== I79_024743 (26S proteasome non-ATPase regulatory subunit 1) in Cricetulus griseus [G3ILH7] ==

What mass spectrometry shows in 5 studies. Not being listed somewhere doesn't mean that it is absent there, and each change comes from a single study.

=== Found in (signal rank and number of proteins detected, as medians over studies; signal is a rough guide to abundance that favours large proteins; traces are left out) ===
CHO-K1 cells | rank 730 of 3700 (4 studies, 420 to 1400)
CHO-K1GS cells | rank 1100 of 4700 (1 study)

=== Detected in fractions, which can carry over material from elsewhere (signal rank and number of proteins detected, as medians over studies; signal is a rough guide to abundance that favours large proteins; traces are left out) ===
CHO cells, subcellular fractions pooled | rank 750 of 4600 (1 study)